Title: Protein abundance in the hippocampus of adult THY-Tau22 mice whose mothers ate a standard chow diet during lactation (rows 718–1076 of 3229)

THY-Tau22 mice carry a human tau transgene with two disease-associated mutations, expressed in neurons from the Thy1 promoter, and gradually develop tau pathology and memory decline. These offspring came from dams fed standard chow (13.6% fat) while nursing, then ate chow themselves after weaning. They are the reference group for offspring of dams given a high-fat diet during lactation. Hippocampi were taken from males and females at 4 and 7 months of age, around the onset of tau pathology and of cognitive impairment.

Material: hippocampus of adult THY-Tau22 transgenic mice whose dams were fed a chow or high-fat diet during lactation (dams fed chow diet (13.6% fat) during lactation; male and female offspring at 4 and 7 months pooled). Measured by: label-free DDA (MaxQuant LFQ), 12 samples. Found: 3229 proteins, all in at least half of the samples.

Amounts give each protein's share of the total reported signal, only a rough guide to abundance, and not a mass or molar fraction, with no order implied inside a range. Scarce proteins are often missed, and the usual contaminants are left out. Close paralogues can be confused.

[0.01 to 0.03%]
  Aars1, Alanine--tRNA ligase, cytoplasmic
  Abr, Active breakpoint cluster region-related protein
  Acat2, Acetyl-CoA acetyltransferase, cytosolic
  Ace, Angiotensin-converting enzyme
  Acot13, Acyl-coenzyme A thioesterase 13
  Acp1, Low molecular weight phosphotyrosine protein phosphatase
  Acsl6, Long-chain-fatty-acid--CoA ligase 6
  Actr3b, Actin-related protein 3B
  Acyp1, Acylphosphatase-1
  Adam22, Disintegrin and metalloproteinase domain-containing protein 22
  Adam23, Disintegrin and metalloproteinase domain-containing protein 23
  Adap1, ArfGAP with dual PH domains 1
  Add3, Gamma-adducin
  Adgrl1, Adhesion G protein-coupled receptor L1
  Adk, Adenosine kinase
  Agap3, Arf-GAP with GTPase, ANK repeat and PH domain-containing protein 3
  Agk, Acylglycerol kinase, mitochondrial
  Ahcyl2, Putative adenosylhomocysteinase 3
  Ahsa1, Activator of 90 kDa heat shock protein ATPase homolog 1
  Aifm1, Apoptosis-inducing factor 1, mitochondrial
  Ak5, Adenylate kinase isoenzyme 5
  Akap5, A-kinase anchor protein 5
  Akr1b7, Aldo-keto reductase family 1 member B7
  Akr7a2, Aflatoxin B1 aldehyde reductase member 2
  Alcam, CD166 antigen
  Aldh1a1, Aldehyde dehydrogenase 1A1
  Aldh1l1, Cytosolic 10-formyltetrahydrofolate dehydrogenase
  Aldh9a1, 4-trimethylaminobutyraldehyde dehydrogenase
  Ank3, 480-kDa ankyrinG
  Anks1b, Ankyrin repeat and sterile alpha motif domain-containing protein 1B
  Anxa5, Annexin A5
  Ap1b1, AP complex subunit beta
  Ap3b2, AP-3 complex subunit beta-2
  Ap3d1, AP-3 complex subunit delta-1
  Ap3m2, AP-3 complex subunit mu-2
  Apoa1, Apolipoprotein A-I
  Arf1, ADP-ribosylation factor 1
  Arf5, ADP-ribosylation factor 5
  Arhgap1, Rho GTPase-activating protein 1
  Atcay, Caytaxin
  Atl1, Atlastin-1
  Atp1b3, Sodium/potassium-transporting ATPase subunit beta-3
  Atp5f1d, ATP synthase F(1) complex subunit delta, mitochondrial
  Atp6ap1, V-type proton ATPase subunit S1
  Bcat1, Branched-chain-amino-acid aminotransferase, cytosolic
  Blmh, Bleomycin hydrolase
  Bphl, Serine hydrolase BPHL
  Brk1, Protein BRICK1
  C1qb, Complement C1q subcomponent subunit B
  C1qc, Complement C1q subcomponent subunit C
  Cacna2d1, Voltage-dependent calcium channel subunit alpha-2/delta-1
  Cacybp, Calcyclin-binding protein
  Cadm4, Cell adhesion molecule 4
  Calb1, Calbindin
  Camk2d, calcium/calmodulin-dependent protein kinase
  Camk4, Calcium/calmodulin-dependent protein kinase type IV
  Carhsp1, Calcium-regulated heat stable protein 1
  Cbx3, Chromobox protein homolog 3
  Cct7, T-complex protein 1 subunit eta
  Cd47, Leukocyte surface antigen CD47
  Cd9, CD9 antigen
  Cdc42, Cell division control protein 42 homolog
  Cdh2, Cadherin-2
  Cdk5, Cyclin-dependent kinase 5
  Cds2, Phosphatidate cytidylyltransferase 2
  Celf2, CUGBP Elav-like family member 2
  Cenpv, Centromere protein V
  Cfl2, Cofilin-2
  Chchd3, MICOS complex subunit Mic19
  Chchd6, MICOS complex subunit Mic25
  Ckm, Creatine kinase M-type
  Cndp2, Cytosolic non-specific dipeptidase
  Cops4, COP9 signalosome complex subunit 4
  Cops6, COP9 signalosome complex subunit 6
  Coro1b, Coronin-1B
  Cracdl, Capping protein inhibiting regulator of actin like
  Crip1, Cysteine-rich protein 1
  Crk, Crk protein
  Csnk2a1, Casein kinase II subunit alpha
  Csnk2b, Casein kinase II subunit beta
  Ctnna2, Catenin alpha-2
  Cttn, Src substrate cortactin
  Cyb5a, Cytochrome b5
  Cyb5r3, NADH-cytochrome b5 reductase 3
  Cyrib, CYFIP-related Rac1 interactor B
  Dars1, Aspartate--tRNA ligase, cytoplasmic
  Dbnl, Drebrin-like protein
  Dctn1, Dynactin subunit 1
  Ddb1, DNA damage-binding protein 1
  Dhx9, ATP-dependent RNA helicase A
  Diras2, GTP-binding protein Di-Ras2
  Dlg3, Disks large homolog 3
  Dnaja1, DnaJ homolog subfamily A member 1
  Dnm3, Dynamin-3
  Dst, Dystonin
  Dusp3, Dual specificity protein phosphatase 3
  Dync1i1, Cytoplasmic dynein 1 intermediate chain 1
  Dync1li1, Cytoplasmic dynein 1 light intermediate chain 1
  Dynlt3, Dynein light chain Tctex-type 3
  Eci1, Enoyl-CoA delta isomerase 1, mitochondrial
  Eef1d, Elongation factor 1-delta
  Ehd3, EH domain-containing protein 3
  Eif4a1, Eukaryotic initiation factor 4A-I
  Elavl1, ELAV-like protein 1
  Elob, Elongin-B
  Eloc, Elongin-C
  Enoph1, Enolase-phosphatase E1
  Epdr1, Mammalian ependymin-related protein 1
  Epha4, Ephrin type-A receptor 4
  Erc2, ERC protein 2
  Erh, Enhancer of rudimentary homolog
  Eri3, ERI1 exoribonuclease 3
  Ermn, Ermin
  Fabp3, Fatty acid-binding protein, heart
  Fasn, Fatty acid synthase
  Fkbp2, Peptidyl-prolyl cis-trans isomerase FKBP2
  Fus, RNA-binding protein FUS
  G3bp2, Ras GTPase-activating protein-binding protein 2
  Gabrb3, Gamma-aminobutyric acid receptor subunit beta-3
  Ganab, Neutral alpha-glucosidase AB
  Gars1, Glycine--tRNA ligase
  Gdap1, Ganglioside-induced differentiation-associated protein 1
  Gdap1l1, Ganglioside-induced differentiation-associated protein 1-like 1
  Glod4, Glyoxalase domain-containing protein 4
  Gltp, Glycolipid transfer protein
  Gmppa, Mannose-1-phosphate guanylyltransferase regulatory subunit alpha
  Gna11, Guanine nucleotide-binding protein subunit alpha-11
  Gnas, Guanine nucleotide-binding protein G(s) subunit alpha isoforms short
  Gnaz, Guanine nucleotide-binding protein G(z) subunit alpha
  Gnb5, Guanine nucleotide-binding protein subunit beta-5
  Gng4, Guanine nucleotide-binding protein G(I)/G(S)/G(O) subunit gamma-4
  Gpc1, Glypican-1
  Gphn, Gephyrin
  Gps1, COP9 signalosome complex subunit 1
  Gpx4, Phospholipid hydroperoxide glutathione peroxidase GPX4
  Grb2, Growth factor receptor-bound protein 2
  Grhpr, Glyoxylate reductase/hydroxypyruvate reductase
  Grin1, Glutamate receptor ionotropic, NMDA 1
  Gripap1, GRIP1-associated protein 1
  Grm3, Metabotropic glutamate receptor 3
  Gsk3a, Glycogen synthase kinase-3 alpha
  Gsk3b, Glycogen synthase kinase-3 beta
  Gstm7, Glutathione S-transferase Mu 7
  Gsto1, Glutathione S-transferase omega-1
  Guk1, Guanylate kinase
  Hacd3, Very-long-chain (3R)-3-hydroxyacyl-CoA dehydratase 3
  Hadh, Hydroxyacyl-coenzyme A dehydrogenase, mitochondrial
  Hadhb, Trifunctional enzyme subunit beta, mitochondrial
  Hagh, Hydroxyacylglutathione hydrolase, mitochondrial
  Hdhd2, Haloacid dehalogenase-like hydrolase domain-containing protein 2
  Hebp1, Heme-binding protein 1
  Hectd4, HECT domain E3 ubiquitin protein ligase 4
  Hepacam, Hepatic and glial cell adhesion molecule
  Hibadh, 3-hydroxyisobutyrate dehydrogenase, mitochondrial
  Hibch, 3-hydroxyisobutyryl-CoA hydrolase, mitochondrial
  Hint2, Adenosine 5'-monophosphoramidase HINT2
  Hnrnpc, Heterogeneous nuclear ribonucleoproteins C1/C2
  Hnrnpf, Heterogeneous nuclear ribonucleoprotein F
  Hnrnpm, Heterogeneous nuclear ribonucleoprotein M
  Hnrnpr, Heterogeneous nuclear ribonucleoprotein Q
  Hnrnpul2, Heterogeneous nuclear ribonucleoprotein U-like protein 2
  Homer1, Homer protein homolog 1
  Hsd17b10, 3-hydroxyacyl-CoA dehydrogenase type-2
  Hspa1a/Hspa1b, Heat shock 70 kDa protein 1A
  Hspa2, Heat shock-related 70 kDa protein 2
  Htt, Huntingtin
  Iars2, Isoleucine--tRNA ligase, mitochondrial
  Idh1, Isocitrate dehydrogenase [NADP] cytoplasmic
  Iqsec1, IQ motif and SEC7 domain-containing protein 1
  Isoc2a, Isochorismatase domain-containing protein 2A
  Itpa, Inosine triphosphate pyrophosphatase
  Itpka, Inositol-trisphosphate 3-kinase A
  Kbtbd11, Kelch repeat and BTB domain-containing protein 11
  Kif5c, Kinesin heavy chain isoform 5C
  Kit, Mast/stem cell growth factor receptor Kit
  L1cam, Neural cell adhesion molecule L1
  Lancl1, Glutathione S-transferase LANCL1
  Lancl2, LanC-like protein 2
  Lap3, Cytosol aminopeptidase
  Lasp1, LIM and SH3 domain protein 1
  Lin7c, Protein lin-7 homolog C
  Lmna, Prelamin-A/C
  Lta4h, Leukotriene A-4 hydrolase
  Lypla2, Acyl-protein thioesterase 2
  Maob, Amine oxidase [flavin-containing] B
  Map2k4, Dual specificity mitogen-activated protein kinase kinase 4
  Mapk3, Mitogen-activated protein kinase 3
  Mapre1, Microtubule-associated protein RP/EB family member 1
  Mat2a, S-adenosylmethionine synthase isoform type-2
  Mcts1/Mcts2, Malignant T-cell-amplified sequence 1
  Me1, NADP-dependent malic enzyme
  Mgll, Monoglyceride lipase
  Mgst3, Glutathione S-transferase 3, mitochondrial
  Mink1, Misshapen-like kinase 1
  Mlf2, Myeloid leukemia factor 2
  Mob4, MOB-like protein phocein
  Mpc2, Mitochondrial pyruvate carrier 2
  Mpp2, MAGUK p55 subfamily member 2
  Mtch1, Mitochondrial carrier homolog 1
  Mtco1, Cytochrome c oxidase subunit 1
  Mtnd1, NADH-ubiquinone oxidoreductase chain 1
  Mtnd4, NADH-ubiquinone oxidoreductase chain 4
  Mtnd5, NADH-ubiquinone oxidoreductase chain 5
  Mtx2, Metaxin-2
  Myh9, Myosin-9
  Myl12b, Myosin regulatory light chain 12B
  Myo5a, Unconventional myosin-Va
  Nae1, NEDD8-activating enzyme E1 regulatory subunit
  Nap1l4, Nucleosome assembly protein 1-like 4
  Naxd, ATP-dependent (S)-NAD(P)H-hydrate dehydratase
  Ncam2, Neural cell adhesion molecule 2
  Ncl, Nucleolin
  Ndrg4, Protein NDRG4
  Ndufa11, NADH dehydrogenase [ubiquinone] 1 alpha subcomplex subunit 11
  Ndufa7, NADH dehydrogenase [ubiquinone] 1 alpha subcomplex subunit 7
  Ndufb11, NADH dehydrogenase [ubiquinone] 1 beta subcomplex subunit 11, mitochondrial
  Ndufb5, NADH dehydrogenase [ubiquinone] 1 beta subcomplex subunit 5, mitochondrial
  Ndufs4, NADH dehydrogenase [ubiquinone] iron-sulfur protein 4, mitochondrial
  Ndufs5, NADH dehydrogenase [ubiquinone] iron-sulfur protein 5
  Nefh, Neurofilament heavy polypeptide
  Nono, Non-POU domain-containing octamer-binding protein
  Nptx1, Neuronal pentraxin-1
  Nrn1, Neuritin
  Nsfl1c, NSFL1 cofactor p47
  Nt5c, 5'(3')-deoxyribonucleotidase, cytosolic type
  Nt5dc3, 5'-nucleotidase domain-containing protein 3
  Nup205, Nucleoporin 205
  Nutf2, Nuclear transport factor 2
  Oat, Ornithine aminotransferase, mitochondrial
  Ogt, UDP-N-acetylglucosamine--peptide N-acetylglucosaminyltransferase 110 kDa subunit
  Olfm1, Noelin
  Omg, Oligodendrocyte-myelin glycoprotein
  Opa1, Dynamin-like GTPase OPA1, mitochondrial
  P4hb, Protein disulfide-isomerase
  Pa2g4, Proliferation-associated protein 2G4
  Pak3, Serine/threonine-protein kinase PAK 3
  Pcdh1, Protocadherin 1
  Pcp4, Calmodulin regulator protein PCP4
  Pdcd6, Programmed cell death protein 6
  Pdia6, Protein disulfide-isomerase A6
  Pgp, Glycerol-3-phosphate phosphatase
  Pin1, Peptidyl-prolyl cis-trans isomerase NIMA-interacting 1
  Plec, Plectin
  Plpbp, Pyridoxal phosphate homeostasis protein
  Ppib, Peptidyl-prolyl cis-trans isomerase B
  Ppid, Peptidyl-prolyl cis-trans isomerase D
  Ppme1, Protein phosphatase methylesterase 1
  Ppp1ca, Serine/threonine-protein phosphatase PP1-alpha catalytic subunit
  Ppp1cc, Serine/threonine-protein phosphatase PP1-gamma catalytic subunit
  Ppp1r1a, Protein phosphatase 1 regulatory subunit 1A
  Ppp1r7, Protein phosphatase 1 regulatory subunit 7
  Ppp1r9b, Neurabin-2
  Ppp2r5d, Serine/threonine-protein phosphatase 2A 56 kDa regulatory subunit
  Ppp2r5e, Serine/threonine-protein phosphatase 2A 56 kDa regulatory subunit epsilon isoform
  Ppp5c, Serine/threonine-protein phosphatase 5
  Prkar1a, cAMP-dependent protein kinase type I-alpha regulatory subunit
  Prkar2b, cAMP-dependent protein kinase type II-beta regulatory subunit
  Prrt1, Proline-rich transmembrane protein 1
  Prxl2a, Peroxiredoxin-like 2A
  Psma2, Proteasome subunit alpha type-2
  Psma3, Proteasome subunit alpha type-3
  Psma4, Proteasome subunit alpha type-4
  Psma7, Proteasome subunit alpha type-7
  Psmb1, Proteasome subunit beta type-1
  Psmb2, Proteasome subunit beta type-2
  Psmb3, Proteasome subunit beta type-3
  Psmb4, Proteasome subunit beta type-4
  Psmb6, Proteasome subunit beta type-6
  Psmd1, 26S proteasome non-ATPase regulatory subunit 1
  Psmd4, 26S proteasome non-ATPase regulatory subunit 4
  Psmd6, 26S proteasome non-ATPase regulatory subunit 6
  Ptk2b, Protein-tyrosine kinase 2-beta
  Purb, Transcriptional regulator protein Pur-beta
  Pzp, Pregnancy zone protein
  Q61649, Alpha-globin mRNA
  Rab18, Ras-related protein Rab-18
  Rab1b, Ras-related protein Rab-1B
  Rab39b, Ras-related protein Rab-39B
  Rap2b, Ras-related protein Rap-2b
  Rasal1, RasGAP-activating-like protein 1
  Rbbp9, Serine hydrolase RBBP9
  Rbfox1/Rbfox2, RNA binding protein fox-1 homolog 1
  Rbmxl1, RNA binding motif protein, X-linked-like-1
  Rgs7, Regulator of G-protein signaling 7
  Rhog, Rho-related GTP-binding protein RhoG
  Rhot1, Mitochondrial Rho GTPase 1
  Rnpep, Aminopeptidase B
  Rogdi, Protein rogdi homolog
  Rpl10/Rpl10l, Large ribosomal subunit protein uL16
  Rpl10a, Large ribosomal subunit protein uL1
  Rpl11, Large ribosomal subunit protein uL5
  Rpl13, Large ribosomal subunit protein eL13
  Rpl13a, Large ribosomal subunit protein uL13
  Rpl14, Large ribosomal subunit protein eL14
  Rpl17, Large ribosomal subunit protein uL22
  Rpl18, Large ribosomal subunit protein eL18
  Rpl21, Large ribosomal subunit protein eL21
  Rpl22, Large ribosomal subunit protein eL22
  Rpl23, Large ribosomal subunit protein uL14
  Rpl27, Large ribosomal subunit protein eL27
  Rpl36, Large ribosomal subunit protein eL36
  Rpl38, Large ribosomal subunit protein eL38
  Rpl8, Large ribosomal subunit protein uL2
  Rplp0, Large ribosomal subunit protein uL10
  Rps11, Small ribosomal subunit protein uS17
  Rps12, Small ribosomal subunit protein eS12
  Rps17, Small ribosomal subunit protein eS17
  Rps19, Small ribosomal subunit protein eS19
  Rps24, Small ribosomal subunit protein eS24
  Rps28, Small ribosomal subunit protein eS28
  Rps6, Small ribosomal subunit protein eS6
  Rps7, Small ribosomal subunit protein eS7
  Rufy3, Protein RUFY3
  Ryr2, Ryanodine receptor 2
  Samm50, Sorting and assembly machinery component 50 homolog
  Sars1, Serine--tRNA ligase, cytoplasmic
  Scn2b, Sodium channel regulatory subunit beta-2
  Sec22b, Vesicle-trafficking protein SEC22b
  Sec23a, Protein transport protein Sec23A
  Septin2, Septin-2
  Septin9, Septin-9
  Serpinb6, Serpin B6
  Sfpq, Splicing factor, proline- and glutamine-rich
  Sfxn1, Sideroflexin-1
  Sgip1, SH3-containing GRB2-like protein 3-interacting protein 1
  Sh3bgrl, Adapter Sh3bgrl
  Slc32a1, Vesicular inhibitory amino acid transporter
  Slc44a1, Choline transporter-like protein 1
  Slc4a10, Sodium-driven chloride bicarbonate exchanger
  Slc8a1, Sodium/calcium exchanger 1
  Smap1, Stromal membrane-associated protein 1
  Snap47, Synaptosomal-associated protein 47
  Srcin1, SRC kinase signaling inhibitor 1
  Srr, Serine racemase
  Srsf7, Serine/arginine-rich splicing factor 7
  Stum, Protein stum homolog
  Synpo, Synaptopodin
  Syt2, Synaptotagmin-2
  Timm13, Mitochondrial import inner membrane translocase subunit Tim13
  Timm8a1, Mitochondrial import inner membrane translocase subunit Tim8 A
  Tollip, Toll-interacting protein
  Tpp1, Tripeptidyl-peptidase 1
  Tppp3, Tubulin polymerization-promoting protein family member 3
  Tprg1l, Tumor protein p63-regulated gene 1-like protein
  Trim2, Tripartite motif-containing protein 2
  Tst, Thiosulfate sulfurtransferase
  Twf1, Twinfilin-1
  Txndc17, Thioredoxin domain-containing protein 17
  Ube2d2/Ube2d3, Ubiquitin-conjugating enzyme E2 D2
  Ube2l3, Ubiquitin-conjugating enzyme E2 L3
  Ube2m, NEDD8-conjugating enzyme Ubc12
  Ubqln2, Ubiquilin-2
  Uchl3/Uchl4, Ubiquitin carboxyl-terminal hydrolase isozyme L3
  Ugp2, UTP--glucose-1-phosphate uridylyltransferase
  Usp14, Ubiquitin carboxyl-terminal hydrolase 14
  Vps26b, Vacuolar protein sorting-associated protein 26B
  Wars1, Tryptophan--tRNA ligase, cytoplasmic
  Wipf3, WAS/WASL-interacting protein family member 3
  Yars1, Tyrosine--tRNA ligase, cytoplasmic